**Small molecules in splenic T follicular helper cells from untreated lupus-prone W.Yaa male mice**

T follicular helper (Tfh) cells are CD4 T cells that help B cells make high-affinity antibodies in germinal centres. In lupus they expand and drive autoantibody production. Here Tfh cells were sorted by flow cytometry as CD4+CD44+PD-1+PSGL-1-low cells from the spleens of untreated male W.Yaa mice, a lupus-prone strain, and their metabolites were extracted and measured by liquid chromatography–mass spectrometry in positive ion mode.

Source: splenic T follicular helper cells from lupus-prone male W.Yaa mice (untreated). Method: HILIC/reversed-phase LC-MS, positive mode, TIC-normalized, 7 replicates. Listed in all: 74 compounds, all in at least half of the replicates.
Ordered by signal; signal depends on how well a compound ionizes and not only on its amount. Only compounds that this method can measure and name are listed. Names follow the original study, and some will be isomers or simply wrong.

1. Leucine
2. Proline
3. Phenylalanine
4. Glutamic acid
5. Isoleucine
6. Aspartic acid
7. Arginine
8. Lysine
9. Choline
10. Tryptophan
11. 2-Methylglutaric acid
12. Alanine or Sarcosine
13. Serine
14. Histidine
15. Ornithine
16. Methionine
17. Pyroglutamic acid
18. Adenine
19. N-Formylkynurenine
20. Leu-Pro
21. Asparagine
22. 2-Aminoisobutyric acid
23. Betaine
24. Citrulline
25. Formic acid
26. Guanine
27. Tyrosine
28. Cytosine
29. Hexose
30. Creatine
31. Glycine
32. Urocanic acid
33. Mannosamine
34. Methionine sulfoxide
35. Norleucine
36. Guanidinoacetic acid
37. Succinic acid
38. Phenethylamine
39. Glycerophosphocholine
40. Cystine
41. 5-Hydroxylysine
42. Taurine
43. Glu-Thr
44. Carnitine
45. Fucose
46. Carnosine
47. 4-Hydroxyproline
48. Sorbitol
49. Thymine
50. 4-Guanidinobutanoic acid
51. 5-Aminolevulinic acid
52. Indole-3-acetaldehyde
53. Creatinine
54. Hypoxanthine
55. Stachydrine
56. Hydroxyproline
57. Pipecolic acid
58. 3-Methylglutaric acid
59. Ribulose
60. N-Acetylserine
61. Glutaric acid
62. Aminoadipic acid or N-Methylglutamic acid
63. 2-Aminophenol
64. Nicotinic acid
65. 2-Aminoadipic acid or N-Methylglutamic acid
66. 3-Hydroxy-3-methylglutaric acid
67. N-Acetylglycine
68. 3-Methylimidazoleacetic acid
69. TMAO
70. Glucose
71. Octopamine
72. N-Acetyl-beta-D-glucosaminylamine
73. 4-Aminobenzoic acid
74. Tryptamine

Free amino acids dominate the profile, led by leucine, proline, phenylalanine and glutamic acid, and several choline-related compounds (choline, betaine, glycerophosphocholine) are also present. Isomeric compounds (for example alanine and sarcosine) cannot always be told apart. Cells sorted by flow cytometry may carry traces of sorting buffer.